== MMP0808 (4Fe-4S ferredoxin-type domain-containing protein), Methanococcus maripaludis ==

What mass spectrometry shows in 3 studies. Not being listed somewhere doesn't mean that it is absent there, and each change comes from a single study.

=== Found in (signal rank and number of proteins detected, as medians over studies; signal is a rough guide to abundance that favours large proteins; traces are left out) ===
cultured cells — rank 440 of 730 (3 studies, 400 to 550)
cultured cells (Methanococcus maripaludis with Desulfovibrio vulgaris) — rank 1200 of 3000 (1 study)

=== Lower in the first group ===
HR2 coculture sample 300 vs ancestral coculture [syntrophic coculture of Methanococcus maripaludis and Desulfovibrio vulgaris]: 2.2× (n=5)
HR2 coculture sample 1000 vs ancestral coculture [syntrophic coculture of Methanococcus maripaludis and Desulfovibrio vulgaris]: 4.6× (n=5)